# Bos taurus C1QTNF5 C1QTNF5 protein

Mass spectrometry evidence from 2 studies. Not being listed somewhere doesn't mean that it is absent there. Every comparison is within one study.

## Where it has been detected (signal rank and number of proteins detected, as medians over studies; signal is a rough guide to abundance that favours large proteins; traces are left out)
  sperm	no. 730 of 1700 (1 study)

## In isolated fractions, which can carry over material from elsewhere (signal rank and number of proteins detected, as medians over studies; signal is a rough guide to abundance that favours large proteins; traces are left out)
  seminal plasma, extracellular vesicles	no. 300 of 1800 (1 study)

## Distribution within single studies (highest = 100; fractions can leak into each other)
  ovarian medulla decellularized extracellular matrix 100, ovarian cortex decellularized extracellular matrix 53, oviduct decellularized extracellular matrix 25